**Fusobacterium nucleatum cultures in Gifu anaerobic medium: metabolites at 48 h versus 6 h**

Fusobacterium nucleatum is an anaerobic oral and gut bacterium associated with intestinal inflammation and colorectal cancer. It was grown in Gifu anaerobic medium, a commercial rich broth designed for gut anaerobes. Whole cultures, cells and medium together, were sampled at 6 h and 48 h and analysed by C18 LC-MS in negative mode.

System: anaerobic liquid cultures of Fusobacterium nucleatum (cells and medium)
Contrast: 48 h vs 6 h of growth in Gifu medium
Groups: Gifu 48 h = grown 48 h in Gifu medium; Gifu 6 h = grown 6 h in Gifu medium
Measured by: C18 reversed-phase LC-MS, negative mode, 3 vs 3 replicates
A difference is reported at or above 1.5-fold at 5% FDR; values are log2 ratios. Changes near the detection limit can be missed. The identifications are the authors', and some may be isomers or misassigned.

Of 57 compounds tested, 2 were higher and 1 lower in “Gifu 48 h” than in “Gifu 6 h”.

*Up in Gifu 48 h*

| Compound | Log2 fold change | Same direction in |
| --- | --- | --- |
| 2-Hydroxyisobutyric acid | +2.8 | 3/3 |
| Levulinic acid | +1.7 | 3/3 |

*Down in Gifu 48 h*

| Compound | Log2 fold change | Same direction in |
| --- | --- | --- |
| Ribothymidine | -1.3 | 3/3 |

Few features pass the test for change over time in this medium. 2-Hydroxyisobutyric acid and levulinic acid increase and ribothymidine decreases.